## Chlorocebus sabaeus Signal transducing adaptor molecule (STAM)

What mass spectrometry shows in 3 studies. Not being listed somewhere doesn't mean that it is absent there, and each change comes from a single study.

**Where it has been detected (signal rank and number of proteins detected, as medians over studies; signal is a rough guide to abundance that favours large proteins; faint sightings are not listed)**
- Vero E6 cells: no. 1600 of 6100 (1 study)
- Vero E6 cells (Chlorocebus sabaeus with Severe acute respiratory syndrome coronavirus 2): no. 1900 of 5200 (2 studies, 1400 to 2500)
- COS-7 cells: no. 2800 of 7900 (1 study)